## rpsU – 30S ribosomal protein S21 in Bacteroides thetaiotaomicron [E7MCA7]

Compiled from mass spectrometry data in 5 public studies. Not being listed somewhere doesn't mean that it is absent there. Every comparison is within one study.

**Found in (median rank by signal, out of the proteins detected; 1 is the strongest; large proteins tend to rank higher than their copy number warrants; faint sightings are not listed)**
cultured cells — #180 of 1900 (4 studies, 29 to 520)
cultured cells (Bacteroides thetaiotaomicron with Agathobacter rectalis) — #260 of 2000 (1 study)

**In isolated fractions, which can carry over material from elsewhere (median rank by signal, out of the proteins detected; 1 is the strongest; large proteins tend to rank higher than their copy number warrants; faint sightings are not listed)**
cultured cells, membranes — #800 of 3200 (1 study)

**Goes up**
BT1221 (G6PDH) deletion vs wild type, in whole cells of Bacteroides thetaiotaomicron VPI-5482: 1.7× (n=6)

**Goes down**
egg-white protein vs glucose as sole carbon source, in Bacteroides thetaiotaomicron VPI-5482 cultures in minimal medium: 1.9× (n=3)
mucin vs glucose as sole carbon source, in Bacteroides thetaiotaomicron VPI-5482 cultures in minimal medium: 1.8× (n=3)
soy protein vs glucose as sole carbon source, in Bacteroides thetaiotaomicron VPI-5482 cultures in minimal medium: 2× (n=3)
ppGpp0 in rokA deletion vs rokA deletion alone, in whole cells of Bacteroides thetaiotaomicron VPI-5482: 2× (n=5)
rokA deletion in ppGpp0 background vs ppGpp0 alone, in whole cells of Bacteroides thetaiotaomicron VPI-5482: 2.1× (n=6)